Glycolytic and TCA-cycle organic acids in vehicle-treated human HL-60 leukemia cells

HL-60 is a human acute promyelocytic leukemia cell line grown in suspension. These cells received only drug vehicle for 15 hours before collection, washing and targeted measurement of a small panel of glycolytic and tricarboxylic acid (TCA) cycle organic acids, with values expressed as each acid's percentage share of the panel total.

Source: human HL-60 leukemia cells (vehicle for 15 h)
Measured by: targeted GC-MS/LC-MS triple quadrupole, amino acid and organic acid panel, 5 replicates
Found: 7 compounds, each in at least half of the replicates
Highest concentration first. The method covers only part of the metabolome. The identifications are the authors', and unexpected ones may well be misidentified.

rank	name
1	Lactic acid
2	Malic acid
3	Citric acid
4	2-Oxoglutaric acid
5	Succinic acid
6	Pyruvic acid
7	Fumaric acid

Lactic acid makes up far more of the panel than any other acid, as expected for rapidly proliferating leukemia cells that rely heavily on glycolysis. The replicates are cultures of a single cell line, not different individuals.